Title: Plxna2 (Plexin-A2), Rattus norvegicus

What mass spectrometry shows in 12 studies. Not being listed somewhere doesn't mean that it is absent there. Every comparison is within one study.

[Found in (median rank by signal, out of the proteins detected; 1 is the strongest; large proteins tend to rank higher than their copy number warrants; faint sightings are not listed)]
  cortical neurons: #1600 of 4700 (1 study)
  spinal cord: #2500 of 7100 (1 study)
  frontal cortex: #2700 of 5800 (2 studies, 2400 to 2900)
  hippocampus: #3000 of 6800 (4 studies, 2600 to 3700)
  nucleus accumbens: #2900 of 5900 (2 studies, 2300 to 3500)
  heart primordium: #3400 of 7200 (1 study)
  medial prefrontal cortex: #2800 of 4500 (1 study)
  primitive heart tube: #4000 of 7100 (1 study)
  bone marrow mesenchymal stromal cells: #4500 of 7300 (1 study)

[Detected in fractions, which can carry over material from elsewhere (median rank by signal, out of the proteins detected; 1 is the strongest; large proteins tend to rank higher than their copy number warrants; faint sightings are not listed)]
  L6 myoblasts, membranes: #1700 of 6200 (1 study)
  frontal cortex, synaptosomes: #2000 of 6700 (1 study)

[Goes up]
  7-day myotubes vs undifferentiated myoblasts — membrane-enriched fraction of rat L6 myoblast cell line differentiated into myotubes — 1.5x (n=3)